Title: glycine cleavage system protein P alpha subunit (gcvP1) in Haloferax volcanii

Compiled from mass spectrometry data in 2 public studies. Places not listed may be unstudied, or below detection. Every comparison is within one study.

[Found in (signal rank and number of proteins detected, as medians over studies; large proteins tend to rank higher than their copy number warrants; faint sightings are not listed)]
• cultured cells	rank 750 of 2200 (1 study)

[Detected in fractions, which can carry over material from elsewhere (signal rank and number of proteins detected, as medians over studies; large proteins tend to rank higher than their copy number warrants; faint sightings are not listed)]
• cultured cells, soluble fraction	rank 230 of 2200 (1 study)
• cultured cells, membranes	rank 510 of 2200 (1 study)